**gpmA (2,3-bisphosphoglycerate-dependent phosphoglycerate mutase) in Aggregatibacter aphrophilus**

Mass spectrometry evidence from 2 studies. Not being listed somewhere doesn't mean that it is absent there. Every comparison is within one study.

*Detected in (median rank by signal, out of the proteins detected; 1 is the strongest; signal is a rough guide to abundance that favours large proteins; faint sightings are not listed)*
• cultured cells; no. 54 of 1600 (1 study)
• HGEK-16 gingival keratinocytes (Homo sapiens with Aggregatibacter aphrophilus with Aggregatibacter actinomycetemcomitans); no. 2000 of 3300 (1 study)
• HGEK-16 gingival keratinocytes (Homo sapiens with Aggregatibacter aphrophilus); no. 2300 of 3300 (1 study)

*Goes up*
• immortalized human gingival keratinocyte HGEK-16 cells | HK83 Δhcp vs wild-type HK83, both with A. actinomycetemcomitans JP2 | 2.1-fold (n=6)
• immortalized human gingival keratinocyte HGEK-16 cells | HK83 Δtle5 Δglh vs wild-type HK83, both with A. actinomycetemcomitans JP2 | 2.2-fold (n=6)